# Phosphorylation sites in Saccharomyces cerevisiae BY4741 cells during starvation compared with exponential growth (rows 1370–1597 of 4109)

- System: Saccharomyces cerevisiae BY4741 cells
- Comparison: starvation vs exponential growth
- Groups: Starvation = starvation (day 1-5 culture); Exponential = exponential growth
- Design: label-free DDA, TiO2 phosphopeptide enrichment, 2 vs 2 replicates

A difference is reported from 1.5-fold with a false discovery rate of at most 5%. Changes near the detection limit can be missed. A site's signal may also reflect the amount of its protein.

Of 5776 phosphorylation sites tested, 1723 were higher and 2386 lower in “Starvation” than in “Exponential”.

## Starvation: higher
symbol	residue	protein_id	name	factor	same_direction_in
YPT52	T138	P36018	GTP-binding protein YPT52	7.6-fold	2/2
CST6	T92	P40535	ATF/CREB activator 2	7.6-fold	2/2
SEC16	S1602	P48415	COPII coat assembly protein SEC16	7.6-fold	2/2
SWH1	T1053	P35845	Oxysterol-binding protein homolog 1	7.6-fold	2/2
RPL27B	T98	P0C2H7	Large ribosomal subunit protein eL27B	7.6-fold	2/2
RRP5	S20	Q05022	rRNA biogenesis protein RRP5	7.6-fold	2/2
SEC31	S975	P38968	Protein transport protein SEC31	7.5-fold	2/2
SRP1	T38	Q02821	Importin subunit alpha	7.5-fold	2/2
CHS5	S579	Q12114	Chitin biosynthesis protein CHS5	7.5-fold	2/2
FPK1	S109	P53739	Flippase kinase 1	7.5-fold	2/2
ABP1	S192	P15891	Actin-binding protein	7.5-fold	2/2
ABP1	S475	P15891	Actin-binding protein	7.5-fold	2/2
INP52	S1148	P50942	Polyphosphatidylinositol phosphatase INP52	7.5-fold	2/2
GCS1	T170	P35197	ADP-ribosylation factor GTPase-activating protein GCS1	7.5-fold	2/2
MDS3	S948	P53094	Negative regulator of sporulation MDS3	7.5-fold	2/2
PIG2	S162	P40187	GSY2-interacting protein PIG2	7.4-fold	2/2
CHZ1	S25	P40019	Histone H2A.Z-specific chaperone CHZ1	7.4-fold	2/2
PAN1	S991 and/or T995	P32521	Actin cytoskeleton-regulatory complex protein PAN1	7.4-fold	2/2
SRC1	T291	Q03707	Inner nuclear membrane protein SRC1	7.4-fold	2/2
YDL199C	S65	Q12407	Putative metabolite transport protein YDL199C	7.4-fold	2/2
SEC7	S433	P11075	ADP-ribosylation factor guanine nucleotide-exchange factor SEC7	7.4-fold	2/2
JIP4	S321	Q03361	Uncharacterized protein JIP4	7.3-fold	2/2
BCY1	T131	P07278	cAMP-dependent protein kinase regulatory subunit	7.3-fold	2/2
TVP38	T327	P36164	Golgi apparatus membrane protein TVP38	7.3-fold	2/2
NUP2	S368	P32499	Nucleoporin NUP2	7.3-fold	2/2
FPK1	S112	P53739	Flippase kinase 1	7.3-fold	2/2
YRO2	S299	P38079	Protein YRO2	7.3-fold	2/2
EFT1	S572	P32324	Elongation factor 2	7.3-fold	2/2
SKG1	S238	P36169	Suppressor of lethality of KEX2 GAS1 double null mutant protein 1	7.3-fold	2/2
SEG1	S248	Q04279	Eisosome protein SEG1	7.3-fold	2/2
YGR130C	S284	P53278	Uncharacterized protein YGR130C	7.3-fold	2/2
CST6	S179	P40535	ATF/CREB activator 2	7.3-fold	2/2
VIP1	S895	Q06685	Inositol hexakisphosphate and diphosphoinositol-pentakisphosphate kinase	7.3-fold	2/2
GAT1	T369	P43574	Transcriptional regulatory protein GAT1	7.2-fold	2/2
AIR2	T16	Q12476	Protein AIR2	7.2-fold	2/2
BCY1	T129	P07278	cAMP-dependent protein kinase regulatory subunit	7.2-fold	2/2
TSL1	S53	P38427	Trehalose synthase complex regulatory subunit TSL1	7.2-fold	2/2
BFR1	T32	P38934	Nuclear segregation protein BFR1	7.2-fold	2/2
RCN2	S201	Q12044	Regulator of calcineurin 2	7.1-fold	2/2
HOS3	S533	Q02959	Histone deacetylase HOS3	7.1-fold	2/2
NMA1	S113	Q06178	Nicotinamide/nicotinic acid mononucleotide adenylyltransferase 1	7.1-fold	2/2
SSD1	S154	P24276	Protein SSD1	7.1-fold	2/2
SIF2	S137	P38262	SIR4-interacting protein SIF2	7.1-fold	2/2
KIN2	S798	P13186	Serine/threonine-protein kinase KIN2	7.1-fold	2/2
TRI1	S113	Q05024	Protein TRI1	7.1-fold	2/2
HRK1	S37	Q08732	Serine/threonine-protein kinase HRK1	7.1-fold	2/2
DEF1	S243	P35732	RNA polymerase II degradation factor 1	7.1-fold	2/2
KIN1	S951	P13185	Serine/threonine protein kinase KIN1	7-fold	2/2
AMD1	S58	P15274	AMP deaminase	7-fold	2/2
BUG1	S62	Q12191	Binder of USO1 and GRH1 protein 1	7-fold	2/2
GAT1	T297	P43574	Transcriptional regulatory protein GAT1	6.9-fold	2/2
SFB3	S83	P38810	SED5-binding protein 3	6.9-fold	2/2
VPS53	S790	P47061	Vacuolar protein sorting-associated protein 53	6.9-fold	2/2
REG1	T896 and/or S898	Q00816	Resistance to glucose repression protein 1	6.9-fold	2/2
FTH1	S453	P38310	Iron transporter FTH1	6.9-fold	2/2
DEP1	S114	P31385	Transcriptional regulatory protein DEP1	6.9-fold	2/2
YLR257W	S230	Q06146	Uncharacterized protein YLR257W	6.9-fold	2/2
YLR257W	S69	Q06146	Uncharacterized protein YLR257W	6.9-fold	2/2
REG1	S242	Q00816	Resistance to glucose repression protein 1	6.9-fold	2/2
PFK26	T169	P40433	6-phosphofructo-2-kinase 1	6.9-fold	2/2
MDS3	S472	P53094	Negative regulator of sporulation MDS3	6.9-fold	2/2
ROD1	S713	Q02805	Protein ROD1	6.9-fold	2/2
YPL247C	S65	Q12523	WD repeat-containing protein YPL247C	6.9-fold	2/2
BEM2	S157	P39960	GTPase-activating protein BEM2/IPL2	6.9-fold	2/2
ADE57	S455	P07244	Bifunctional purine biosynthetic protein ADE5,7	6.9-fold	2/2
LSP1	S41	Q12230	Sphingolipid long chain base-responsive protein LSP1	6.8-fold	2/2
RMD8	S175	P43620	Sporulation protein RMD8	6.8-fold	2/2
YTA7	S11	P40340	ATPase histone chaperone YTA7	6.8-fold	2/2
RPC53	S122	P25441	DNA-directed RNA polymerase III subunit RPC4	6.8-fold	2/2
PCT1	S16	P13259	Choline-phosphate cytidylyltransferase	6.8-fold	2/2
SSD1	Y688	P24276	Protein SSD1	6.8-fold	2/2
ENT3	S176	P47160	Epsin-3	6.8-fold	2/2
UIP4	S205	Q08926	ULP1-interacting protein 4	6.8-fold	2/2
PIK1	S396	P39104	Phosphatidylinositol 4-kinase PIK1	6.8-fold	2/2
DUF1	S763	Q99247	DUB-associated factor 1	6.8-fold	2/2
YPK2	S81	P18961	Serine/threonine-protein kinase YPK2/YKR2	6.8-fold	2/2

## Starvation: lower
symbol	residue	protein_id	description	factor	same_direction_in
PHO8	S123	P11491	Repressible alkaline phosphatase	6.9-fold	2/2
SEC3	S43	P33332	Exocyst complex component SEC3	6.9-fold	2/2
NDC1	S401	P32500	Nucleoporin NDC1	6.8-fold	2/2
GIS4	S720	Q04233	Protein GIS4	6.8-fold	2/2
YGL140C	S1167	P53120	Uncharacterized membrane protein YGL140C	6.8-fold	2/2
RAS1	S271	P01119	Ras-like protein 1	6.8-fold	2/2
YEL1	T290 and/or S293	P34225	Guanine-nucleotide exchange factor YEL1	6.8-fold	2/2
ASK1	S250	P35734	DASH complex subunit ASK1	6.8-fold	2/2
NHA1	T765	Q99271	Na(+)/H(+) antiporter	6.8-fold	2/2
DBP10	S400	Q12389	ATP-dependent RNA helicase DBP10	6.8-fold	2/2
MDN1	S4555	Q12019	Midasin	6.8-fold	2/2
GIS4	S608	Q04233	Protein GIS4	6.7-fold	2/2
FLC1	S774	Q08967	Flavin carrier protein 1	6.7-fold	2/2
YML018C	S98	Q03730	Uncharacterized vacuolar membrane protein YML018C	6.7-fold	2/2
RQT4	S426	P36119	RQC trigger complex subunit RQT4	6.7-fold	2/2
ALE1	S513	Q08548	Lysophospholipid acyltransferase	6.7-fold	2/2
STE20	S224	Q03497	Serine/threonine-protein kinase STE20	6.7-fold	2/2
SBE2	S181	P42223	Protein SBE2	6.7-fold	2/2
MDS3	S1387	P53094	Negative regulator of sporulation MDS3	6.6-fold	2/2
ALR1	S236	Q08269	Magnesium transporter ALR1	6.6-fold	2/2
RAS1	S268	P01119	Ras-like protein 1	6.6-fold	2/2
VSB1	S42	P53273	Vacuolar basic amino acid transporter VSB1	6.6-fold	2/2
MSS4	S225	P38994	Phosphatidylinositol 4-phosphate 5-kinase MSS4	6.6-fold	2/2
SEC16	S1992	P48415	COPII coat assembly protein SEC16	6.6-fold	2/2
TPO4	T608	Q12256	Polyamine transporter 4	6.6-fold	2/2
ECM25	S435	P32525	Protein ECM25	6.5-fold	2/2
NAF1	S255	P53919	H/ACA ribonucleoprotein complex non-core subunit NAF1	6.5-fold	2/2
CAF120	S675	P53836	CCR4-NOT transcriptional complex subunit CAF120	6.5-fold	2/2
RQC2	S780	Q12532	Ribosome quality control complex subunit 2	6.5-fold	2/2
SPC29	T240	P33419	Spindle pole component 29	6.5-fold	2/2
WHI5	S78	Q12416	G1-specific transcriptional repressor WHI5	6.5-fold	2/2
RCN2	S157	Q12044	Regulator of calcineurin 2	6.4-fold	2/2
BOI1	S578	P38041	BEM1-interacting protein 1	6.4-fold	2/2
STM1	S55	P39015	Suppressor protein STM1	6.4-fold	2/2
PUF6	S35	Q04373	Pumilio homology domain family member 6	6.4-fold	2/2
NOT3	S450 and/or T454	P06102	General negative regulator of transcription subunit 3	6.4-fold	2/2
RNR2	S15	P09938	Ribonucleoside-diphosphate reductase small chain 1	6.4-fold	2/2
SAC3	S600	P46674	Nuclear mRNA export protein SAC3	6.4-fold	2/2
EDC1	S82	P53080	Enhancer of mRNA-decapping protein 1	6.4-fold	2/2
SEG2	S80	P34250	Eisosome protein SEG2	6.4-fold	2/2
BUD22	S285	Q04347	Bud site selection protein 22	6.4-fold	2/2
YCR087C-A	S53	P37263	UPF0743 protein YCR087C-A	6.4-fold	2/2
SSL1	S7	Q04673	General transcription and DNA repair factor IIH subunit SSL1	6.3-fold	2/2
SLX8	S67	P40072	E3 ubiquitin-protein ligase complex SLX5-SLX8 subunit SLX8	6.3-fold	2/2
PIK1	S379	P39104	Phosphatidylinositol 4-kinase PIK1	6.3-fold	2/2
ESC1	S442	Q03661	Silent chromatin protein ESC1	6.3-fold	2/2
PUF4	T205	P25339	Pumilio homology domain family member 4	6.3-fold	2/2
SFB3	T89	P38810	SED5-binding protein 3	6.3-fold	2/2
KCC4	S296	P25389	Probable serine/threonine-protein kinase KCC4	6.3-fold	2/2
MBP1	S326	P39678	Transcription factor MBP1	6.3-fold	2/2
BCK1	S1058	Q01389	Serine/threonine-protein kinase BCK1/SLK1/SSP31	6.3-fold	2/2
SPA2	S1006	P23201	Protein SPA2	6.3-fold	2/2
GIS4	S731	Q04233	Protein GIS4	6.3-fold	2/2
SPA2	S599	P23201	Protein SPA2	6.3-fold	2/2
PAR32	S141	Q12515	Protein PAR32	6.3-fold	2/2
HXT3	S26	P32466	Low-affinity glucose transporter HXT3	6.2-fold	2/2
TPO3	T50	Q06451	Polyamine transporter 3	6.2-fold	2/2
RRP36	S41	Q12481	rRNA biogenesis protein RRP36	6.2-fold	2/2
YFR016C	S180	P43597	Uncharacterized protein YFR016C	6.2-fold	2/2
AVT3	S58	P36062	Vacuolar amino acid transporter 3	6.2-fold	2/2
EFR3	S570	Q03653	Protein EFR3	6.2-fold	2/2
BOP3	S231	P53958	Protein BOP3	6.2-fold	2/2
IML1	S1293	P47170	Vacuolar membrane-associated protein IML1	6.2-fold	2/2
CHS1	S270	P08004	Chitin synthase 1	6.2-fold	2/2
GLC8	S12	P41818	Protein GLC8	6.2-fold	2/2
ABP140	S321	Q08641	tRNA(Thr) (cytosine(32)-N(3))-methyltransferase	6.2-fold	2/2
BIM1	S139	P40013	Protein BIM1	6.2-fold	2/2
YPL150W	S505	Q12152	Putative serine/threonine-protein kinase YPL150W	6.2-fold	2/2
NHA1	S774	Q99271	Na(+)/H(+) antiporter	6.2-fold	2/2
FLC3	S782	P53121	Putative flavin carrier protein 3	6.2-fold	2/2
IVY1	T424	Q04934	Protein IVY1	6.1-fold	2/2
PEX19	S62	Q07418	Peroxisomal membrane protein import receptor PEX19	6.1-fold	2/2
STT4	S473	P37297	Phosphatidylinositol 4-kinase STT4	6.1-fold	2/2
ENT5	S324	Q03769	Epsin-5	6.1-fold	2/2
SHE3	S361	P38272	SWI5-dependent HO expression protein 3	6.1-fold	2/2
NOP8	S234	Q08287	60S ribosome subunit biogenesis protein NOP8	6.1-fold	2/2

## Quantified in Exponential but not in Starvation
symbol	residue	accession	name	replicates_detected
ATG13	S454	Q06628	Autophagy-related protein 13	2/2
DIP5	S69	P53388	Dicarboxylic amino acid permease	2/2
ALK2	S131	P32789	Serine/threonine-protein kinase Haspin homolog ALK2	2/2
KCC4	S894	P25389	Probable serine/threonine-protein kinase KCC4	2/2
CDC25	S649	P04821	Cell division control protein 25	2/2
ENP1	S172	P38333	Essential nuclear protein 1	2/2
SBE2	S185	P42223	Protein SBE2	2/2
GIN4	S949	Q12263	Serine/threonine-protein kinase GIN4	2/2
FUI1	S32	P38196	Uridine permease	2/2
SPO7	S19 and/or S22	P18410	Sporulation-specific protein SPO7	2/2
ATG13	S382	Q06628	Autophagy-related protein 13	2/2
NET1	S362	P47035	Nucleolar protein NET1	2/2
STE20	T423	Q03497	Serine/threonine-protein kinase STE20	2/2
SEG1	S875	Q04279	Eisosome protein SEG1	2/2
YMR102C	S10	Q03177	WD repeat-containing protein YMR102C	2/2
NIS1	S300	P53939	Protein NIS1	2/2
SPT7	S341	P35177	SAGA complex subunit SPT7	2/2
CYK3	S351	Q07533	Cytokinesis protein 3	2/2
GIN4	T953	Q12263	Serine/threonine-protein kinase GIN4	2/2
GIN4	S807	Q12263	Serine/threonine-protein kinase GIN4	2/2
GET2	S60	P40056	Golgi to ER traffic protein 2	2/2
RGA2	S523	Q06407	Rho-type GTPase-activating protein 2	2/2
PEX3	S112	P28795	Peroxisomal biogenesis factor 3	2/2
BEM3	S181 and/or S185	P32873	GTPase-activating protein BEM3	2/2
POL1	S169	P13382	DNA polymerase alpha catalytic subunit A	2/2
CDC15	S574	P27636	Cell division control protein 15	2/2
CHS3	S26	P29465	Chitin synthase 3	2/2
BUD4	S149	P47136	Bud site selection protein 4	2/2
RPS24B	S14	P0CX32	Small ribosomal subunit protein eS24B	2/2
YSP2	S570	Q06681	Membrane-anchored lipid-binding protein YSP2	2/2
LTE1	S559	P07866	Guanine nucleotide exchange factor LTE1	2/2
YNL234W	S85	P53857	Uncharacterized globin-like protein YNL234W	2/2
GZF3	S404	P42944	Protein GZF3	2/2
VBA4	S62	Q04602	Vacuolar basic amino acid transporter 4	2/2
LRE1	S457	P25579	Laminarase-resistance protein LRE1	2/2
RPL32	S3	P38061	Large ribosomal subunit protein eL32	2/2
CAF120	S871	P53836	CCR4-NOT transcriptional complex subunit CAF120	2/2
CIP1	S213	Q02606	Cyclin-dependent kinase inhibitor CIP1	2/2
LTE1	S956	P07866	Guanine nucleotide exchange factor LTE1	2/2
SUM1	S378	P46676	Suppressor of mar1-1 protein	2/2
ATG13	S437	Q06628	Autophagy-related protein 13	2/2
BNI4	S36	P53858	Protein BNI4	2/2
PDS1	S170	P40316	Securin	2/2
LTE1	S209	P07866	Guanine nucleotide exchange factor LTE1	2/2
ORC6	S172	P38826	Origin recognition complex subunit 6	2/2
ALR1	S176	Q08269	Magnesium transporter ALR1	2/2
AQR1	S53	P53943	Probable transporter AQR1	2/2
GPA2	S23	P10823	Guanine nucleotide-binding protein alpha-2 subunit	2/2
KSP1	S903	P38691	Serine/threonine-protein kinase KSP1	2/2
JSN1	S913 and/or S916	P47135	Protein JSN1	2/2
BOI2	S528	P39969	BEM1-interacting protein 2	2/2
SKG6	S229	P32900	Protein SKG6	2/2
STB1	S256	P42845	Protein STB1	2/2
SLN1	S473	P39928	Osmosensing histidine protein kinase SLN1	2/2
NUP53	S192	Q03790	Nucleoporin NUP53	2/2
NET1	S317	P47035	Nucleolar protein NET1	2/2
BCK1	S331	Q01389	Serine/threonine-protein kinase BCK1/SLK1/SSP31	2/2
PXL1	S53	P36166	Paxillin-like protein 1	2/2
DSF2	S424	P38213	Protein DSF2	2/2
POL12	T153 and/or S168	P38121	DNA polymerase alpha subunit B	2/2
BNI5	S129	P53890	Bud neck protein 5	2/2
CNM67	S151	P53865	Chaotic nuclear migration protein 67	2/2
STE20	S211	Q03497	Serine/threonine-protein kinase STE20	2/2
GFD1	T184	Q04839	mRNA transport factor GFD1	2/2
NOP19	S163	P53317	Nucleolar protein 19	2/2
SKG6	T232	P32900	Protein SKG6	2/2
BIT61	S59	P47041	Target of rapamycin complex 2 subunit BIT61	2/2
SGD1	S736 and/or S738 and/or T740	Q06132	Suppressor of glycerol defect protein 1	2/2
YHP1	S325	Q04116	Homeobox protein YHP1	2/2
RAD18	S470	P10862	Postreplication repair E3 ubiquitin-protein ligase RAD18	2/2
MRS6	S3	P32864	Rab proteins geranylgeranyltransferase component A	2/2
DNA2	S237	P38859	DNA replication ATP-dependent helicase/nuclease DNA2	2/2
INP52	S1005	P50942	Polyphosphatidylinositol phosphatase INP52	2/2
FPS1	S185	P23900	Glycerol uptake/efflux facilitator protein	2/2
DNF2	S392	Q12675	Phospholipid-transporting ATPase DNF2	2/2
SWI5	S397	P08153	Transcriptional factor SWI5	2/2